**Cbx5 (Chromobox protein homolog 5), Cricetulus griseus [Q6E6J6]**

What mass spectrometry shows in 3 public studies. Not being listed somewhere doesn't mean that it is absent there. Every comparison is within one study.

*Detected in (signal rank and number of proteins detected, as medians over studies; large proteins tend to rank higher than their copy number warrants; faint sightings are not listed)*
  CHO-K1 cells [#970 of 5000 (2 studies, 700 to 1200)]
  CHO-K1GS cells [#1000 of 4700 (1 study)]

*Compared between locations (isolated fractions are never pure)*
  Cricetulus griseus CHO-K1 cells; small extracellular vesicles vs soluble host cell protein, late death phase: quantified only in HCP late death (n=2)